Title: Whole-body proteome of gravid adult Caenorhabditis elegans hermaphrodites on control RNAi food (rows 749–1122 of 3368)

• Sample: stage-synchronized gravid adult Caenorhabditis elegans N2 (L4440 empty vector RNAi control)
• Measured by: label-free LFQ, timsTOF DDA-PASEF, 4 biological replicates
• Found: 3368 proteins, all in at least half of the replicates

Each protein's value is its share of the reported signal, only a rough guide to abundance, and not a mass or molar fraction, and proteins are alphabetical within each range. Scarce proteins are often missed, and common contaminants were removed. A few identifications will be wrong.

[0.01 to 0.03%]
gene name,accession,protein name
AC3.5,Q17405,Aminopeptidase-like protein AC3.5
accA,ACT37876,acetyl-CoA carboxylase subunit alpha
acdh-11,Q9XWZ2,Acyl-CoA dehydrogenase family member 11
ackA,ACT39877,acetate kinase
acly-1,P53585,Probable ATP-citrate synthase
acnA,ACT38928,aconitate hydratase
acox-1.1,O62140,Acyl-coenzyme A oxidase acox-1.1
adk,ACT38115,adenylate kinase
adsl-1,Q21774,Adenylosuccinate lyase
alaS,ACT40200,alanyl-tRNA synthetase
anc-1,Q9N4M4,Nuclear anchorage protein 1
app-1,O44750,Xaa-Pro aminopeptidase app-1
argT,ACT39891,lysine/arginine/ornithine transporter subunit
art-1,Q9N5Y2,Probable very-long-chain enoyl-CoA reductase art-1
artI,ACT38550,arginine transporter subunit
aspC,ACT38614,"aspartate aminotransferase, PLP-dependent"
aspS,ACT39498,aspartyl-tRNA synthetase
atad-3,Q20748,ATPase family AAA domain-containing protein 3
B0272.3,P41938,Probable 3-hydroxyacyl-CoA dehydrogenase B0272.3
B0395.3,B0395.3,Choline/carnitine acyltransferase domain-containing protein
B0495.7,Q09216,Putative endoplasmic reticulum metallopeptidase 1-A
bcat-1,P54688,"Branched-chain-amino-acid aminotransferase, cytosolic"
bipA,ACT41394,GTP-binding protein
C05D11.1,P48053,Uncharacterized protein C05D11.1
C23G10.2,Q10121,RutC family protein C23G10.2
C27H6.8,O17606,MYG1 protein C27H6.8
C28H8.3,Q09475,Uncharacterized helicase C28H8.3
C34C12.8,Q18421,"GrpE protein homolog, mitochondrial"
C36A4.4,Q18493,Probable UDP-N-acetylglucosamine pyrophosphorylase
cest-33,Q07085,Esterase cest-33
clpP,ACT38078,ATP-dependent Clp protease proteolytic subunit
copg-1,Q22498,Probable coatomer subunit gamma
cox-6A,Q20779,"Cytochrome c oxidase subunit 6A, mitochondrial"
cpxR,ACT41435,DNA-binding response regulator in two-component regulatory system
ctl-2,Q27487,Peroxisomal catalase 1
ctsa-1.1,P52717,Serine carboxypeptidase ctsa-1.1
cyn-1,P52009,Peptidyl-prolyl cis-trans isomerase 1
cysl-1,Q93244,Cysteine synthase 1
cysl-2,O45679,Bifunctional L-3-cyanoalanine synthase/cysteine synthase
cysP,ACT39980,thiosulfate transporter subunit
daf-41,Q23280,Co-chaperone protein daf-41
dapD,ACT37857,"2,3,4,5-tetrahydropyridine-2-carboxylate N-succinyltransferase"
deb-1,P19826,Vinculin
deoA,ACT41882,thymidine phosphorylase
dhs-3,A5JYX5,Protein dhs-3
dif-1,Q27257,Protein dif-1
djr-1.1,P90994,Glutathione-independent glyoxalase DJR-1.1
dlc-1,Q22799,"Dynein light chain 1, cytoplasmic"
dppF,ACT41036,dipeptide transporter
drp-1,Q8WQC9,Dynamin-1-like protein drp-1
eco,ACT39793,ecotin precursor
egl-4,O76360,cGMP-dependent protein kinase egl-4
eif-2beta,Q21230,Eukaryotic translation initiation factor 2 subunit 2
eif-3.E,O61820,Eukaryotic translation initiation factor 3 subunit E
eif-3.G,Q19706,Eukaryotic translation initiation factor 3 subunit G
eif-3.H,O01974,Eukaryotic translation initiation factor 3 subunit H
emb-9,P17139,Collagen alpha-1(IV) chain
F09E5.3,Q19264,Putative deoxyribose-phosphate aldolase
F44E2.8,P34438,Uncharacterized protein F44E2.8
F54A3.5,Q9N4K0,MICOS complex subunit Mic10
F58F12.1,Q09544,"ATP synthase subunit delta, mitochondrial"
fabB,ACT39904,3-oxoacyl-(acyl carrier protein) synthase
fabI,ACT38940,enoyl-(acyl carrier protein) reductase
fabZ,ACT37871,(3R)-hydroxymyristoyl ACP dehydratase
fat-1,Q9NEQ0,Omega-3 fatty acid desaturase fat-1
fklB,ACT41713,FKBP-type peptidyl-prolyl cis-trans isomerase (rotamase)
fldA,ACT38324,flavodoxin 1
gabT,ACT40171,4-aminobutyrate aminotransferase
gas-1,Q93873,"Probable NADH dehydrogenase [ubiquinone] iron-sulfur protein 2, mitochondrial"
gcd,ACT37816,glucose dehydrogenase
gcvT,ACT40389,glycine cleavage system aminomethyltransferase T
glh-2,Q966L9,ATP-dependent RNA helicase glh-2
gltA,ACT38362,citrate synthase
gltI,ACT38306,glutamate and aspartate transporter subunit
gltX,ACT39961,glutamyl-tRNA synthetase
glyS,ACT41055,glycyl-tRNA synthetase subunit beta
got-1.2,Q22067,"Aspartate aminotransferase, cytoplasmic"
gpb-1,P17343,Guanine nucleotide-binding protein subunit beta-1
gsp-2,P48727,Serine/threonine-protein phosphatase PP1-beta
gspd-1,Q27464,Glucose-6-phosphate 1-dehydrogenase
gst,ACT39269,glutathionine S-transferase
gst-36,Q09607,Probable glutathione S-transferase gst-36
gst-5,Q09596,Probable glutathione S-transferase 5
gsy-1,Q9U2D9,Glycogen [starch] synthase
guaA,ACT40053,bifunctional GMP synthase/glutamine amidotransferase protein
haly-1,Q20502,Histidine ammonia-lyase
hflK,ACT41675,modulator for HflB protease specific for phage lambda cII repressor
himD,ACT38598,integration host factor subunit beta
hlpA,ACT37869,periplasmic chaperone
hmg-12,G5EDQ2,High mobility group protein hmg-12
hrg-7,Q18020,Aspartic protease 10
hrpk-1,P91277,Heterogeneous nuclear ribonucleoprotein K homolog
idhb-1,Q93353,"Probable isocitrate dehydrogenase [NAD] subunit beta, mitochondrial"
ife-1,O45551,Eukaryotic translation initiation factor 4E-1
ifet-1,Q20898,Translational repressor ifet-1
ima-3,Q19969,Importin subunit alpha-3
immt-1,Q22505,MICOS complex subunit MIC60-1
imp,ACT37751,organic solvent tolerance protein precursor
irg-7,A0A131MBU3,Protein irg-7
K02F3.2,Q21153,Probable calcium-binding mitochondrial carrier K02F3.2
kin-3,P18334,Casein kinase II subunit alpha
lacA,ACT37987,galactoside O-acetyltransferase
lam-2,Q18823,Laminin-like protein lam-2
lars-1,Q09996,Leucine--tRNA ligase
lbp-7,O02323,Fatty acid-binding protein homolog 7
lcmt-1,P46554,Leucine carboxyl methyltransferase 1
let-721,Q11190,"Electron transfer flavoprotein-ubiquinone oxidoreductase, mitochondrial"
let-767,Q09517,Very-long-chain 3-oxooacyl-coA reductase let-767
let-92,G5EGK8,Serine/threonine-protein phosphatase 2A catalytic subunit
lon,ACT38081,DNA-binding ATP-dependent protease La
lonp-1,O44952,"Lon protease homolog, mitochondrial"
lrp,ACT38575,"DNA-binding transcriptional dual regulator, leucine-binding"
map-2,H1UBK1,Methionine aminopeptidase 2
mars-1,Q20970,"Methionine--tRNA ligase, cytoplasmic"
mex-5,Q9XUB2,Zinc finger protein mex-5
mglB,ACT39736,methyl-galactoside transporter subunit
mpc-1,Q21828,Probable mitochondrial pyruvate carrier 1
mppa-1,Q95XN2,Mitochondrial-processing peptidase subunit alpha
mreB,ACT40759,"cell wall structural complex MreBCD, actin-like component MreB"
myo-2,P12845,Myosin-2
ndua-12,Q9N2W7,Probable NADH dehydrogenase [ubiquinone] 1 alpha subcomplex subunit 12
nsun-1,Q9TYV5,26S rRNA (cytosine-C(5))-methyltransferase nsun-1
odr-8,Q94218,Ufm1-specific protease
ogdh-2,Q23629,Probable 2-oxoadipate dehydrogenase complex component E1 homolog
ostd-1,P91390,Dolichyl-diphosphooligosaccharide--protein glycosyltransferase subunit 2
pbs-4,P91477,Proteasome subunit beta type-2
pcn-1,O02115,Proliferating cell nuclear antigen
pepB,ACT40069,aminopeptidase B
pepD,ACT37923,aminoacyl-histidine dipeptidase (peptidase D)
pfk-1.1,Q9TZL8,ATP-dependent 6-phosphofructokinase 1
pfn-2,Q20025,Profilin-2
pgl-1,Q9TZQ3,Guanyl-specific ribonuclease pgl-1
pgl-3,G5EBV6,Guanyl-specific ribonuclease pgl-3
pheS,ACT39346,phenylalanyl-tRNA synthetase alpha subunit
pheT,ACT39345,phenylalanyl-tRNA synthetase beta subunit
pid-3,O76616,Protein pid-3
plin-1,A8WHP8,Perilipin-1 homolog
potD,ACT38802,spermidine/putrescine ABC transporter periplasmic substrate-bindin
ppiB,ACT38165,peptidyl-prolyl cis-trans isomerase B (rotamase B)
ppm-1.G,P49595,Protein phosphatase ppm-1.G
ppm-2,P49596,Probable protein phosphatase 2C T23F11.1
ppsA,ACT39334,phosphoenolpyruvate synthase
prp-19,Q10051,Pre-mRNA-processing factor 19
prsA,ACT38861,ribose-phosphate pyrophosphokinase
pta,ACT39878,phosphate acetyltransferase
ptsG,ACT38779,fused glucose-specific PTS enzymes: IIB component/IIC component
purA,ACT41678,adenylosuccinate synthetase
pykA,ACT39486,pyruvate kinase
pyr-1,Q18990,Multifunctional protein pyr-1
pyrB,ACT41746,aspartate carbamoyltransferase catalytic subunit
pyrG,ACT40278,CTP synthetase
qor,ACT41559,"quinone oxidoreductase, NADPH-dependent"
R102.4,Q21890,Uncharacterized protein R102.4
rab-10,Q94148,Ras-related protein Rab-10
ran-3,Q18211,Regulator of chromosome condensation
rars-1,Q19825,"Probable arginine--tRNA ligase, cytoplasmic"
rcsF,ACT37888,"predicted outer membrane protein, signal"
rho-1,Q22038,Ras-like GTP-binding protein rhoA
rne,ACT38762,fused ribonucleaseE: endoribonuclease/RNA-binding protein/RNA degra
rnr-2,P42170,Ribonucleoside-diphosphate reductase small chain
rop-1,Q27274,RNA-binding protein RO60
rpa-1,Q19537,Probable replication factor A 73 kDa subunit
rpia-1,P41994,Probable-ribose 5-phosphate isomerase
rpl-38,O17570,Large ribosomal subunit protein eL38
rplD,ACT40819,50S ribosomal protein L4
rplK,ACT41496,50S ribosomal protein L11
rplQ,ACT40794,50S ribosomal protein L17
rplR,ACT40804,50S ribosomal protein L18
rplY,ACT39772,50S ribosomal protein L25
rpn-10,O61742,26S proteasome non-ATPase regulatory subunit 4
rpn-11,O76577,26S proteasome non-ATPase regulatory subunit 14
rpn-6.1,Q20938,Probable 26S proteasome regulatory subunit rpn-6.1
rpoB,ACT41500,DNA-directed RNA polymerase subunit beta
rps-21,P49197,Small ribosomal subunit protein eS21
rpsM,ACT40798,30S ribosomal protein S13
rpsR,ACT41703,30S ribosomal protein S18
rpt-3,P46502,Probable 26S proteasome regulatory subunit 6B
rsp-1,Q23121,"Probable splicing factor, arginine/serine-rich 1"
ruvb-1,O17607,RuvB-like 1
sar-1,Q23445,Small COPII coat GTPase SAR1
serA,ACT40396,D-3-phosphoglycerate dehydrogenase
sft-4,Q18864,Surfeit locus protein 4 homolog
slc-25a10,G5EE96,Mitochondrial dicarboxylate carrier
smo-1,P55853,Small ubiquitin-related modifier
snr-1,Q17348,Small nuclear ribonucleoprotein Sm D3
snr-2,P91918,Probable small nuclear ribonucleoprotein-associated protein B
snr-4,Q18786,Probable small nuclear ribonucleoprotein Sm D2
sod-2,P31161,"Superoxide dismutase [Mn] 1, mitochondrial"
spas-1,Q8MNV0,Spastin homolog
speA,ACT40420,arginine decarboxylase
speB,ACT40419,agmatinase
spg-7,Q9N3T5,AFG3-like protein spg-7
spl-1,Q9Y194,Sphingosine-1-phosphate lyase
sptl-1,P91079,Serine palmitoyltransferase 1
srpa-72,P91240,Signal recognition particle subunit SRP72
ssb,ACT41567,single-strand DNA-binding protein
sspA,ACT40738,stringent starvation protein A
sucC,ACT38369,succinyl-CoA synthetase subunit beta
T26C12.1,O61856,2-hydroxyacyl-CoA lyase 2
talB,ACT37701,transaldolase B
tdo-2,Q09474,"Tryptophan 2,3-dioxygenase"
thrS,ACT39351,threonyl-tRNA synthetase
tnaA,ACT41232,"tryptophanase/L-cysteine desulfhydrase, PLP-dependent"
tolC,ACT40556,outer membrane channel precursor protein
topA,ACT38926,DNA topoisomerase I
ubc-13,Q95XX0,Ubiquitin-conjugating enzyme E2 13
ubh-4,Q09444,Ubiquitin carboxyl-terminal hydrolase ubh-4
ugpB,ACT40949,glycerol-3-phosphate transporter subunit
unc-116,P34540,Kinesin heavy chain
unc-52,Q06561,Basement membrane proteoglycan
unc-78,Q11176,Actin-interacting protein 1
uspA,ACT40990,universal stress global response regulator
uvrA,ACT41566,excinuclease ABC subunit A
WBGene00000098,K07C11.2,
WBGene00000109,F36H1.6,10-formyltetrahydrofolate dehydrogenase
WBGene00000110,T05H4.13a,Aldehyde dehydrogenase
WBGene00000117,F42G9.5a,Aldehyde dehydrogenase
WBGene00000183,F57H12.1,
WBGene00000215,T18H9.2,
WBGene00000294,F41G4.2b,Adenylyl cyclase-associated protein
WBGene00000392,F49E8.4,Cytidine deaminase
WBGene00000713,F26F12.1,
WBGene00000757,F15A2.1b,
WBGene00000789,M04G12.2,
WBGene00000800,Y23H5A.7c,
WBGene00000822,F40E10.3,Calsequestrin
WBGene00000975,K08F4.9,
WBGene00000977,R05D8.8,
WBGene00001007,C39E9.14b,
WBGene00001030,F39B2.10,
WBGene00001057,F01F1.5,
WBGene00001058,R11E3.8a,
WBGene00001153,R06F6.9,
WBGene00001154,F56B3.5,
WBGene00001488,ZK270.2d,
WBGene00001497,T08B2.9b,
WBGene00001761,T26C5.1,
WBGene00002000,F58D5.1a,
WBGene00002023,C09B8.6a,
WBGene00002024,C14F11.5a,
WBGene00003061,ZK973.10,
WBGene00003148,H21P03.1,
WBGene00003155,C25D7.6,DNA helicase
WBGene00003375,T04C9.4b,
WBGene00003590,C28A5.3,Annexin
WBGene00003776,F52B10.1,
WBGene00003777,F20G4.3,
WBGene00003798,T23H2.1,
WBGene00004062,T10H9.5a,
WBGene00004075,Y76A2B.1a,
WBGene00004093,C18E3.7c,Piwi-like protein
WBGene00004094,Y110A7A.18,Piwi-like protein
WBGene00004248,W06H3.2a,tRNA pseudouridine synthase
WBGene00004268,F26H9.6,
WBGene00004374,T11F8.3b,
WBGene00004732,C18F3.2a,
WBGene00004754,Y113G7A.3,Protein transport protein SEC23
WBGene00004951,K10B3.10a,
WBGene00006512,F18E2.2,
WBGene00006715,F40G9.3,
WBGene00006876,ZK1151.1h,
WBGene00006937,Y56A3A.32a,
WBGene00007235,C01G10.8,
WBGene00007811,C29F7.2a,
WBGene00007942,C34F6.8,Isocitrate dehydrogenase
WBGene00007969,C36A4.9b,Acetyl-coenzyme A synthetase
WBGene00008218,C50B6.2,
WBGene00008378,D1054.11,
WBGene00008975,F20D1.3,
WBGene00009012,F21D5.7,Signal recognition particle 54 kDa protein
WBGene00009445,F35G12.12,
WBGene00009583,F40F9.6b,
WBGene00009740,F45H10.3,
WBGene00009980,F53F1.2,
WBGene00010135,F55H12.4,
WBGene00010405,H19N07.1a,
WBGene00010609,K07A1.2,
WBGene00010727,K09G1.1a,
WBGene00010834,M03B6.2,
WBGene00010904,M88.1,UDP-glucuronosyltransferase
WBGene00011122,R07H5.2a,
WBGene00011398,T03F6.1,
WBGene00011408,T04A8.6,
WBGene00011409,T04A8.7a,Alpha-amylase
WBGene00011580,T07D4.4a,ATP-dependent helicase (DEAD box)
WBGene00011629,T08G11.1a,
WBGene00011753,T13F3.6,
WBGene00011831,T19B10.2,
WBGene00012097,T27E9.7,
WBGene00012126,T28D6.6a,
WBGene00012166,W01A8.4,
WBGene00012326,W07E11.1a,
WBGene00012714,Y39E4B.1,
WBGene00012722,Y39G8B.1a,
WBGene00012983,Y48B6A.12,Malic enzyme
WBGene00013308,Y57G11C.12,
WBGene00013463,Y67H2A.5,
WBGene00013677,Y105E8A.19,Tyrosine--tRNA ligase
WBGene00013867,ZC373.2,
WBGene00013924,ZK20.3,
WBGene00014258,ZK1320.9,
WBGene00014262,ZK1321.4a,
WBGene00015278,C01B10.3,
WBGene00015676,C10E2.6,
WBGene00016118,C25H3.9a,
WBGene00016316,C32D5.8a,
WBGene00016392,C34B2.7,Succinate dehydrogenase
WBGene00016393,C34B2.8,
WBGene00016415,C34F11.3a,AMP deaminase
WBGene00017004,D1007.7,
WBGene00017123,E04F6.3,
WBGene00017765,F25B4.1,Aminomethyltransferase
WBGene00017772,F25B4.9,
WBGene00017993,F32E10.6,
WBGene00018257,F41B4.1,
WBGene00018269,F41C3.3,long-chain-fatty-acid-CoA ligase
WBGene00018339,F42A10.1,
WBGene00018488,F46E10.1a,long-chain-fatty-acid-CoA ligase
WBGene00018522,F46H5.7a,
WBGene00018610,F48E8.3,
WBGene00019097,F59B1.2,
WBGene00019162,H06H21.3,
WBGene00019380,K04C2.2,
WBGene00019537,K08D12.3a,
WBGene00019572,K09E2.3,
WBGene00019617,K10C2.1,Carboxypeptidase
WBGene00019727,M02D8.1,
WBGene00019767,M04F3.1,
WBGene00019819,R02D3.1a,
WBGene00020128,R193.2,
WBGene00020181,T02H6.11,
WBGene00020268,T05H4.5,NADH-cytochrome b5 reductase
WBGene00020839,T27A3.2,Ubiquitin carboxyl-terminal hydrolase
WBGene00021093,W08F4.3,
WBGene00021325,Y34B4A.9,
WBGene00021352,Y37E3.11a,
WBGene00021697,Y48G9A.3,
WBGene00021816,Y53G8AR.9,
WBGene00021826,Y54E10A.3,
WBGene00021839,Y54E10BL.5,
WBGene00021857,Y54F10BM.2,
WBGene00021973,Y57G7A.10,
WBGene00022037,Y65B4BL.5a,long-chain-fatty-acid-CoA ligase
WBGene00022119,Y71F9AL.17,Coatomer subunit alpha
WBGene00022169,Y71H2AM.4,
WBGene00022200,Y71H10A.2,Fatty acyl-CoA reductase
WBGene00022347,Y82E9BR.14a,
WBGene00022848,ZK1055.7,
Y43F8C.13,Q9XWN7,Nucleoside hydrolase
Y45F10C.2/C08F11.12,O45941,UPF0375 protein Y45F10C.2
Y57G11C.3,O18229,Putative 6-phosphogluconolactonase
yaeT,ACT37868,hypothetical protein
yajO,ACT38057,"predicted oxidoreductase, NAD(P)-binding"
yajQ,ACT38064,nucleotide-binding protein
ybjP,ACT38552,predicted lipoprotein
ycfM,ACT38783,predicted outer membrane lipoprotein
ydaA,ACT38984,stress-induced protein
ydcW,ACT39074,medium chain aldehyde dehydrogenase
ydgA,ACT39247,hypothetical protein
ydgH,ACT39237,hypothetical protein
yeaG,ACT39413,conserved hypothetical protein with nucleoside triphosphate hydrola
yedU,ACT39543,chaperone protein HchA
ygaG,ACT40195,S-ribosylhomocysteinase
ygdI,ACT40312,hypothetical protein
yggE,ACT40405,hypothetical protein
yibO,ACT41114,phosphoglyceromutase
yjgR,ACT41762,predicted ATPase
yjjK,ACT41891,fused predicted transporter subunits of ABC superfamily: ATP-bindi
ynaF,ACT39021,"stress-induced protein, ATP-binding protein"
yncB,ACT39079,"predicted oxidoreductase, Zn-dependent and NAD(P)-binding"
yqjG,ACT40620,predicted S-transferase
ysgA,ACT41355,predicted hydrolase
ZK1307.1,Q09359,Uncharacterized protein ZK1307.1
ZK686.3,P34669,Probable dolichyl-diphosphooligosaccharide--protein glycosyltransferase subunit 3